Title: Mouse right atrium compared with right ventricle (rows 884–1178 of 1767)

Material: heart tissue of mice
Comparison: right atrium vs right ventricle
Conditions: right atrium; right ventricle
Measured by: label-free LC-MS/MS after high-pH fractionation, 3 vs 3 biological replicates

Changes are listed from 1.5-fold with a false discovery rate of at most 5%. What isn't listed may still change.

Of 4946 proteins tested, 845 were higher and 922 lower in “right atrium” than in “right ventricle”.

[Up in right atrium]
Gene name	Description	Factor	Consistent replicates	q
Nelfcd	negative elongation factor complex member C/D, Th1l	2.1x	3/3	0.04
Txndc5	Thioredoxin domain-containing protein 5	2.1x	3/3	0.003
Pzp	pregnancy zone protein	2.1x	3/3	0.02
Prdx4	Peroxiredoxin-4	2.1x	3/3	0.006
Gatd1	Glutamine amidotransferase-like class 1 domain-containing protein 1	2x	3/3	0.003
Atxn10	Ataxin-10	2x	3/3	0.003
Ssr1	Translocon-associated protein subunit alpha	2x	3/3	0.03
Lrp1	low density lipoprotein receptor-related protein 1	2x	3/3	0.0007
C7	Complement component C7	2x	3/3	0.006
Blvrb	Flavin reductase (NADPH)	2x	3/3	0.02
Cd34	Hematopoietic progenitor cell antigen CD34	2x	3/3	0.002
Anapc1	Anaphase-promoting complex subunit 1	2x	3/3	0.03
Syk	Tyrosine-protein kinase SYK	2x	3/3	0.007
Itgb4	Integrin beta-4	2x	3/3	0.01
Ca2	Carbonic anhydrase 2	2x	3/3	0.04
Cope	Coatomer subunit epsilon	2x	3/3	0.004
Smarca2	SWI/SNF related, matrix associated, actin dependent regulator of chromatin, subfamily a, member 2	2x	3/3	0.03
Acin1	Apoptotic chromatin condensation inducer in the nucleus	2x	3/3	0.007
P3h1	leprecan 1	2x	3/3	0.003
Ghdc	GH3 domain-containing protein	2x	3/3	0.003
Ccdc141	Coiled-coil domain-containing protein 141	2x	3/3	0.0009
Sun2	SUN domain-containing protein 2	2x	3/3	0.002
Arrb1	Beta-arrestin-1	2x	3/3	0.001
Fry	Protein furry homolog	2x	3/3	0.007
Nwd2	NACHT and WD repeat domain-containing protein 2	2x	3/3	0.04
Nanp	N-acylneuraminate-9-phosphatase	2x	3/3	0.01
Syn1	Synapsin-1	2x	3/3	0.005
Ctsz	Cathepsin Z	2x	3/3	0.01
Nmral1	NmrA-like family domain-containing protein 1	2x	3/3	0.004
Tmem263	Transmembrane protein 263	2x	3/3	0.004
Atl3	Atlastin-3	2x	3/3	0.01
Stab1	stabilin 1	2x	3/3	0.002
Smarcd3	SWI/SNF-related matrix-associated actin-dependent regulator of chromatin subfamily D member 3	2x	3/3	0.02
Cand1	Cullin-associated NEDD8-dissociated protein 1	2x	3/3	0.0003
Tsen34	tRNA-splicing endonuclease subunit Sen34	2x	3/3	0.04
Gm45753	kallikrein B, plasma 1	2x	3/3	0.01
Serpina3m	Serine protease inhibitor A3M	2x	3/3	0.04
Tmem109	Voltage-gated monoatomic cation channel TMEM109	2x	3/3	0.01
Ddost	Dolichyl-diphosphooligosaccharide--protein glycosyltransferase 48 kDa subunit	2x	3/3	0.008
Smarca4	SWI/SNF-related matrix-associated actin-dependent regulator of chromatin subfamily A member 4	2x	3/3	0.004
Stk3	Serine/threonine-protein kinase 3	2x	3/3	0.009
Ehd4	EH domain-containing protein 4	2x	3/3	0.0003
Ehbp1	EH domain-binding protein 1	2x	3/3	0.002
Capza1	capping protein (actin filament) muscle Z-line, alpha 1	2x	3/3	0.02
Cpt1a	Carnitine O-palmitoyltransferase 1, liver isoform	2x	3/3	0.009
Vma22	Vacuolar ATPase assembly protein VMA22	2x	3/3	0.02
Isyna1	Inositol-3-phosphate synthase 1	2x	3/3	0.002
Lmnb1	Lamin-B1	2x	3/3	0.003
Epb41	erythrocyte protein band 4.1	2x	3/3	0.04
C8b	Complement component C8 beta chain	2x	3/3	0.03
Ddi2	Protein DDI1 homolog 2	2x	3/3	0.006
Serpina3n	serine (or cysteine) peptidase inhibitor, clade A, member 3N	2x	3/3	0.007
C6	Complement component C6	2x	3/3	0.05
Sf3b3	Splicing factor 3B subunit 3	2x	3/3	0.004
Dhrs7	Dehydrogenase/reductase SDR family member 7	2x	3/3	0.0009
Rab2a	Ras-related protein Rab-2A	2x	3/3	0.008
Hspb3	Heat shock protein beta-3	2x	3/3	0.007
Ncam1	neural cell adhesion molecule 1	2x	3/3	0.001
Gm5884	predicted pseudogene 5884	2x	3/3	0.001
C1qa	Complement C1q subcomponent subunit A	1.9x	3/3	0.02
Mcam	Cell surface glycoprotein MUC18	1.9x	3/3	0.006
Dcn	Decorin	1.9x	3/3	0.009
Fmo5	Flavin-containing monooxygenase 5	1.9x	3/3	0.01
Eng	Endoglin	1.9x	3/3	0.007
Tubb3	Tubulin beta-3 chain	1.9x	3/3	0.02
Diaph1	diaphanous homolog 1 (Drosophila)	1.9x	3/3	0.01
Ece1	Endothelin-converting enzyme 1	1.9x	3/3	0.005
Hbq1b	hemoglobin, theta 1B	1.9x	3/3	0.04
Des	Desmin	1.9x	3/3	0.02
Usp24	ubiquitin specific peptidase 24	1.9x	3/3	0.006
Ncoa5	Nuclear receptor coactivator 5	1.9x	3/3	0.03
Nop58	Nucleolar protein 58	1.9x	3/3	0.02
Tfg	Trk-fused gene	1.9x	3/3	0.004
Ero1a	ERO1-like protein alpha	1.9x	3/3	0.003
Prpsap1	phosphoribosyl pyrophosphate synthetase-associated protein 1	1.9x	3/3	0.006
Ckap4	Cytoskeleton-associated protein 4	1.9x	3/3	0.002
Ctbp2	C-terminal-binding protein 2	1.9x	3/3	0.003
Epm2aip1	EPM2A-interacting protein 1	1.9x	3/3	0.003
Sod3	Extracellular superoxide dismutase [Cu-Zn]	1.9x	3/3	0.009
Gpld1	glycosylphosphatidylinositol specific phospholipase D1	1.9x	3/3	0.03
Lrg1	leucine-rich alpha-2-glycoprotein 1	1.9x	3/3	0.05
Uap1l1	UDP-N-acetylhexosamine pyrophosphorylase-like protein 1	1.9x	3/3	0.005
Scpep1	Retinoid-inducible serine carboxypeptidase	1.9x	2/2	0.03
Gosr2	Golgi SNAP receptor complex member 2	1.9x	3/3	0.009
Acat2	Acetyl-CoA acetyltransferase, cytosolic	1.9x	3/3	0.01
F2	Prothrombin	1.9x	3/3	0.006
Smad2	Mothers against decapentaplegic homolog 2	1.9x	3/3	0.03
Myo1c	Unconventional myosin-Ic	1.9x	3/3	0.007
Galnt2	Polypeptide N-acetylgalactosaminyltransferase 2	1.9x	3/3	0.005
Ptpn1	Tyrosine-protein phosphatase non-receptor type 1	1.9x	3/3	0.02
Kpnb1	Importin subunit beta-1	1.9x	3/3	0.0004
Pik3c3	Phosphatidylinositol 3-kinase catalytic subunit type 3	1.9x	3/3	0.02
Dnajc5	DnaJ homolog subfamily C member 5	1.9x	3/3	0.03
Golgb1	golgi autoantigen, golgin subfamily b, macrogolgin 1	1.9x	3/3	0.0009
Utrn	utrophin	1.9x	3/3	0.0003
Rdh11	Retinol dehydrogenase 11	1.9x	3/3	0.01
Rbp4	retinol binding protein 4, plasma	1.9x	3/3	0.02
Cd47	Leukocyte surface antigen CD47	1.9x	3/3	0.005
Gna11	Guanine nucleotide-binding protein subunit alpha-11	1.9x	3/3	0.008
F9	Coagulation factor IX	1.9x	3/3	0.007
Sec31a	Protein transport protein Sec31A	1.9x	3/3	0.0003
Gstm5	Glutathione S-transferase Mu 5	1.9x	3/3	0.001
Lsm8	U6 snRNA-associated Sm-like protein LSm8	1.9x	3/3	0.01
Fkbp9	Peptidyl-prolyl cis-trans isomerase FKBP9	1.9x	3/3	0.008
Lmnb2	lamin B2	1.9x	3/3	0.002
C8a	Complement component C8 alpha chain	1.9x	3/3	0.006
Ccar2	Cell cycle and apoptosis regulator protein 2	1.9x	3/3	0.005
Stx5	Syntaxin-5	1.9x	3/3	0.007
Ptma	Prothymosin alpha	1.9x	3/3	0.001
Ntn1	Netrin-1	1.9x	3/3	0.01
Tmx4	Thioredoxin-related transmembrane protein 4	1.9x	3/3	0.004
Lgals3bp	Galectin-3-binding protein	1.9x	3/3	0.008
Pofut1	GDP-fucose protein O-fucosyltransferase 1	1.9x	3/3	0.03
Uba5	Ubiquitin-like modifier-activating enzyme 5	1.9x	3/3	0.01
Rcn2	Reticulocalbin-2	1.9x	3/3	0.01
Ganab	Neutral alpha-glucosidase AB	1.9x	3/3	0.0008
Carm1	Histone-arginine methyltransferase CARM1	1.9x	3/3	0.02
Fetub	Fetuin-B	1.9x	3/3	0.02
Ap2b1	AP-2 complex subunit beta	1.9x	3/3	0.006
Pcsk1n	ProSAAS	1.9x	3/3	0.01
Rab8a	Ras-related protein Rab-8A	1.8x	3/3	0.005
Gbp2	Guanylate-binding protein 2	1.8x	3/3	0.009
Exoc2	Exocyst complex component 2	1.8x	3/3	0.02
Ptpra	Receptor-type tyrosine-protein phosphatase alpha	1.8x	3/3	0.02
Lamp2	Lysosome-associated membrane glycoprotein 2	1.8x	3/3	0.004
Adcy6	adenylate cyclase 6	1.8x	3/3	0.05
Nme3	Nucleoside diphosphate kinase 3	1.8x	3/3	0.03
Copg1	Coatomer subunit gamma-1	1.8x	3/3	0.003
Tom1l1	target of myb1-like 1 (chicken)	1.8x	3/3	0.02
Ptpa	Serine/threonine-protein phosphatase 2A activator	1.8x	3/3	0.007
Hsd17b12	Very-long-chain 3-oxoacyl-CoA reductase	1.8x	3/3	0.01
Znf512	Zinc finger protein 512	1.8x	3/3	0.006
Wdr44	WD repeat-containing protein 44	1.8x	3/3	0.006
C5	Complement C5	1.8x	3/3	0.01
Rab22a	Ras-related protein Rab-22A	1.8x	3/3	0.008
Ctnna3	Catenin alpha-3	1.8x	3/3	0.004
Pdxdc1	Pyridoxal-dependent decarboxylase domain-containing protein 1	1.8x	3/3	0.004
Ap2a1	AP-2 complex subunit alpha-1	1.8x	3/3	0.004
Them6	Protein THEM6	1.8x	3/3	0.008
Serpinf1	Pigment epithelium-derived factor	1.8x	3/3	0.006
Ubqln2	Ubiquilin-2	1.8x	3/3	0.01
Nos3	Nitric oxide synthase 3	1.8x	3/3	0.01
Fndc3b	fibronectin type III domain containing 3B	1.8x	3/3	0.03
Arfgef1	Brefeldin A-inhibited guanine nucleotide-exchange protein 1	1.8x	3/3	0.03
Skic3	Superkiller complex protein 3	1.8x	3/3	0.02
Nrbp1	Nuclear receptor-binding protein	1.8x	3/3	0.004
Flna	Filamin-A	1.8x	3/3	0.01
Prkcd	Protein kinase C delta type	1.8x	3/3	0.01

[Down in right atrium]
Gene	Protein	Factor	Consistent replicates	q
Rab3ip	Rab-3A-interacting protein	2.2x	3/3	0.004
Cyth1	Cytohesin-1	2.2x	2/2	0.008
Gtf2f1	General transcription factor IIF subunit 1	2.2x	3/3	0.007
Mrpl54	Large ribosomal subunit protein mL54	2.2x	3/3	0.003
Rap1gap2	Rap1 GTPase-activating protein 2	2.2x	3/3	0.003
Ccdc90b	Coiled-coil domain-containing protein 90B, mitochondrial	2.2x	3/3	0.0005
Mybpc3	myosin binding protein C, cardiac	2.2x	3/3	8e-05
Ndufb6	NADH dehydrogenase [ubiquinone] 1 beta subcomplex subunit 6	2.2x	3/3	0.002
Mecr	Enoyl-[acyl-carrier-protein] reductase, mitochondrial	2.2x	3/3	0.0003
Gatc	Glutamyl-tRNA(Gln) amidotransferase subunit C, mitochondrial	2.2x	3/3	0.001
Dlat	Dihydrolipoyllysine-residue acetyltransferase component of pyruvate dehydrogenase complex, mitochondrial	2.2x	3/3	0.0001
Dab2ip	Disabled homolog 2-interacting protein	2.2x	3/3	0.05
Txnrd3	thioredoxin reductase 3	2.2x	3/3	0.004
Cdnf	Cerebral dopamine neurotrophic factor	2.2x	3/3	0.003
Pcyt2	Ethanolamine-phosphate cytidylyltransferase	2.2x	3/3	0.005
Mrps24	Small ribosomal subunit protein uS3m	2.2x	3/3	0.002
Ppie	Peptidyl-prolyl cis-trans isomerase E	2.2x	3/3	0.01
Mrpl24	Large ribosomal subunit protein uL24m	2.2x	3/3	0.003
Uqcrc2	Cytochrome b-c1 complex subunit 2, mitochondrial	2.2x	3/3	0.0002
Glud1	Glutamate dehydrogenase 1, mitochondrial	2.2x	3/3	0.0003
Dctpp1	dCTP pyrophosphatase 1	2.2x	3/3	0.002
Gpx4	Phospholipid hydroperoxide glutathione peroxidase GPX4	2.2x	3/3	0.004
Ufsp1	Ufm1-specific protease 1	2.2x	3/3	0.005
Kyat3	Kynurenine--oxoglutarate transaminase 3	2.2x	3/3	0.0003
Pfdn4	prefoldin 4	2.2x	2/2	0.01
Oxnad1	Oxidoreductase NAD-binding domain-containing protein 1	2.2x	3/3	0.0003
Gatb	Glutamyl-tRNA(Gln) amidotransferase subunit B, mitochondrial	2.2x	3/3	0.001
Atp5mf	ATP synthase F(0) complex subunit f, mitochondrial	2.2x	3/3	0.0003
Mrpl39	Large ribosomal subunit protein mL39	2.2x	3/3	0.001
Pdk4	[Pyruvate dehydrogenase (acetyl-transferring)] kinase isozyme 4, mitochondrial	2.2x	3/3	0.002
Hagh	hydroxyacyl glutathione hydrolase	2.2x	3/3	0.004
Trp53i11	Tumor protein p53-inducible protein 11	2.2x	3/3	0.04
Tars2	Threonine--tRNA ligase, mitochondrial	2.2x	3/3	0.001
Sdhaf2	Succinate dehydrogenase assembly factor 2, mitochondrial	2.2x	3/3	0.002
Mapkapk3	MAP kinase-activated protein kinase 3	2.2x	3/3	0.04
Mrps17	Small ribosomal subunit protein uS17m	2.2x	3/3	0.006
Lias	lipoic acid synthetase	2.2x	3/3	0.004
Kgd4	Alpha-ketoglutarate dehydrogenase component 4	2.2x	3/3	0.0002
Dap3	death associated protein 3	2.2x	3/3	0.0004
Bad	Bcl2-associated agonist of cell death	2.2x	3/3	0.03
Dlst	Dihydrolipoyllysine-residue succinyltransferase component of 2-oxoglutarate dehydrogenase complex, mitochondrial	2.2x	3/3	0.0003
Sdhaf1	Succinate dehydrogenase assembly factor 1, mitochondrial	2.2x	3/3	0.05
Ddo	D-aspartate oxidase	2.2x	3/3	0.02
Cars2	cysteinyl-tRNA synthetase 2 (mitochondrial)(putative)	2.2x	3/3	0.0005
Tomm22	Mitochondrial import receptor subunit TOM22 homolog	2.2x	3/3	0.002
Nfs1	Cysteine desulfurase	2.2x	3/3	0.0004
Mrpl47	Large ribosomal subunit protein uL29m	2.2x	3/3	0.0008
Mtm1	X-linked myotubular myopathy gene 1	2.1x	3/3	0.0007
Oxa1l	Mitochondrial inner membrane protein OXA1L	2.1x	3/3	0.003
Rpl35a	Large ribosomal subunit protein eL33	2.1x	3/3	0.0002
Fv1	Friend virus susceptibility protein 1	2.1x	3/3	0.003
Mrpl1	mitochondrial ribosomal protein L1	2.1x	3/3	0.0008
Ubfd1	Ubiquitin domain-containing protein UBFD1	2.1x	3/3	0.003
Nubpl	Iron-sulfur cluster transfer protein NUBPL	2.1x	3/3	0.001
Atp5pf	ATP synthase peripheral stalk subunit F6, mitochondrial	2.1x	3/3	0.0005
Lypla1	Acyl-protein thioesterase 1	2.1x	3/3	0.003
Idh3a	Isocitrate dehydrogenase [NAD] subunit alpha, mitochondrial	2.1x	3/3	0.0001
Trmt10c	tRNA methyltransferase 10 homolog C	2.1x	3/3	0.002
Ndufs6	NADH dehydrogenase [ubiquinone] iron-sulfur protein 6, mitochondrial	2.1x	3/3	0.0003
Lasp1	LIM and SH3 domain protein 1	2.1x	3/3	0.003
Grb14	Growth factor receptor-bound protein 14	2.1x	3/3	0.003
Nit2	Omega-amidase NIT2	2.1x	3/3	0.0006
Dguok	Deoxyguanosine kinase, mitochondrial	2.1x	3/3	0.003
Nrip2	Nuclear receptor-interacting protein 2	2.1x	3/3	0.03
Hspd1	60 kDa heat shock protein, mitochondrial	2.1x	3/3	0.0002
Mrps18b	Small ribosomal subunit protein mS40	2.1x	3/3	0.003
Ldhb	L-lactate dehydrogenase B chain	2.1x	3/3	0.0007
Cox6a1	Cytochrome c oxidase subunit 6A1, mitochondrial	2.1x	3/3	0.01
Gcdh	glutaryl-Coenzyme A dehydrogenase	2.1x	3/3	0.0003
Tigar	Fructose-2,6-bisphosphatase TIGAR	2.1x	3/3	0.0007
Acyp2	Acylphosphatase-2	2.1x	3/3	0.001
Hrc	histidine rich calcium binding protein	2.1x	3/3	0.0003
Uqcc4	Ubiquinol-cytochrome c reductase complex assembly factor 4	2.1x	3/3	0.02
Prdx6	peroxiredoxin 6	2.1x	3/3	0.0003
Pkia	cAMP-dependent protein kinase inhibitor alpha	2.1x	3/3	0.02
Mrpl44	Large ribosomal subunit protein mL44	2.1x	3/3	0.005
Letm1	Mitochondrial proton/calcium exchanger protein	2.1x	3/3	0.0001
Cox20	Cytochrome c oxidase assembly protein COX20, mitochondrial	2.1x	3/3	0.0007
Ube2f	NEDD8-conjugating enzyme UBE2F	2.1x	3/3	0.002
Agps	alkylglycerone phosphate synthase	2.1x	3/3	0.003
Adk	Adenosine kinase	2.1x	3/3	0.0005
Lactb2	Endoribonuclease LACTB2	2.1x	3/3	0.003
Nars2	Asparaginyl-tRNA synthetase	2.1x	3/3	0.004
Cpped1	Serine/threonine-protein phosphatase CPPED1	2.1x	3/3	0.002
Glrx5	Glutaredoxin-related protein 5, mitochondrial	2.1x	3/3	0.002
Tmem65	Transmembrane protein 65	2.1x	3/3	0.008
Gys1	Glycogen [starch] synthase, muscle	2.1x	3/3	0.0009
Tsfm	Elongation factor Ts, mitochondrial	2.1x	3/3	0.001
Pdhb	Pyruvate dehydrogenase E1 component subunit beta, mitochondrial	2.1x	3/3	0.0001
Ndufb8	NADH dehydrogenase [ubiquinone] 1 beta subcomplex subunit 8, mitochondrial	2.1x	3/3	0.007
Ttc7b	Tetratricopeptide repeat protein 7B	2.1x	3/3	0.004
Mrpl18	Large ribosomal subunit protein uL18m	2.1x	3/3	0.002
Pisd	Phosphatidylserine decarboxylase proenzyme, mitochondrial	2.1x	3/3	0.005
Dut	Deoxyuridine 5'-triphosphate nucleotidohydrolase	2.1x	3/3	0.006
Eef1akmt1	N-6 adenine-specific DNA methyltransferase 2 (putative)	2.1x	3/3	0.002
Rps19	Small ribosomal subunit protein eS19	2.1x	3/3	0.007
Fh	Fumarate hydratase, mitochondrial	2.1x	3/3	0.0002
Pccb	Propionyl-CoA carboxylase beta chain, mitochondrial	2.1x	3/3	0.0001
Lsmem1	Leucine-rich single-pass membrane protein 1	2x	2/2	0.02
Csrp3	Cysteine and glycine-rich protein 3	2x	3/3	0.0002
Mcat	Malonyl-CoA-acyl carrier protein transacylase, mitochondrial	2x	3/3	0.001
Micos10	MICOS complex subunit Mic10	2x	3/3	0.001
Pex19	Peroxisomal biogenesis factor 19	2x	3/3	0.001
Gvin1	Interferon-induced very large GTPase 1	2x	3/3	0.005
Cox7a2	Cytochrome c oxidase subunit 7A2, mitochondrial	2x	3/3	0.02
Rps15	Small ribosomal subunit protein uS19	2x	3/3	0.003
Tomm40	Mitochondrial import receptor subunit TOM40 homolog	2x	3/3	0.0007
Ca4	Carbonic anhydrase 4	2x	3/3	0.01
Htra2	Serine protease HTRA2, mitochondrial	2x	3/3	0.0007
Coq5	2-methoxy-6-polyprenyl-1,4-benzoquinol methylase, mitochondrial	2x	3/3	0.0004
Gadd45gip1	Large ribosomal subunit protein mL64	2x	3/3	0.001
Ogdh	2-oxoglutarate dehydrogenase complex component E1	2x	3/3	0.0001
Serhl	Serine hydrolase-like protein	2x	3/3	0.002
Plpbp	Pyridoxal phosphate homeostasis protein	2x	3/3	0.003
Ndufv2	NADH dehydrogenase [ubiquinone] flavoprotein 2, mitochondrial	2x	3/3	0.0004
Hars2	Histidine--tRNA ligase, mitochondrial	2x	3/3	0.007
Mrpl37	Large ribosomal subunit protein mL37	2x	3/3	0.0006
Dffa	DNA fragmentation factor subunit alpha	2x	3/3	0.003
Slc25a11	Mitochondrial 2-oxoglutarate/malate carrier protein	2x	3/3	0.001
Maip1	m-AAA protease-interacting protein 1, mitochondrial	2x	3/3	0.007
Acss1	Acetyl-coenzyme A synthetase 2-like, mitochondrial	2x	3/3	0.0007
Cisd1	CDGSH iron-sulfur domain-containing protein 1	2x	3/3	0.0005
Mrpl4	Large ribosomal subunit protein uL4m	2x	3/3	0.003
Kif16b	Kinesin-like protein KIF16B	2x	3/3	0.04
Arhgef10l	Rho guanine nucleotide exchange factor 10-like protein	2x	3/3	0.03
Rilp	Rab-interacting lysosomal protein	2x	3/3	0.002
Coa6	Cytochrome c oxidase assembly factor 6 homolog	2x	3/3	0.005
Limch1	LIM and calponin homology domains-containing protein 1	2x	3/3	0.001
Aifm1	Apoptosis-inducing factor 1, mitochondrial	2x	3/3	0.0003
Npepl1	Probable aminopeptidase NPEPL1	2x	3/3	0.02
Rdh13	Retinol dehydrogenase 13	2x	3/3	0.002
Oxsm	3-oxoacyl-[acyl-carrier-protein] synthase, mitochondrial	2x	3/3	0.001
Reep5	receptor accessory protein 5	2x	3/3	0.003
Mrc1	Macrophage mannose receptor 1	2x	3/3	0.004
Txn2	Thioredoxin, mitochondrial	2x	3/3	0.004
Cdc42ep4	Cdc42 effector protein 4	2x	3/3	0.008
Yars2	Tyrosine--tRNA ligase, mitochondrial	2x	3/3	0.004
Ppcs	Phosphopantothenate--cysteine ligase	2x	3/3	0.006
Lonp1	Lon protease homolog, mitochondrial	2x	3/3	0.0002
Rps6	Small ribosomal subunit protein eS6	2x	3/3	0.0003
Rnf114	E3 ubiquitin-protein ligase RNF114	2x	3/3	0.001
Gfm1	Elongation factor G, mitochondrial	2x	3/3	0.0002
Rps27a	Ubiquitin-ribosomal protein eS31 fusion protein	2x	3/3	0.0009
Surf1	Surfeit locus protein 1	2x	3/3	0.002
Rpl11	Large ribosomal subunit protein uL5	2x	3/3	0.0008
Trmu	Mitochondrial tRNA-specific 2-thiouridylase 1	2x	3/3	0.001
Gyg	glycogenin	2x	3/3	0.002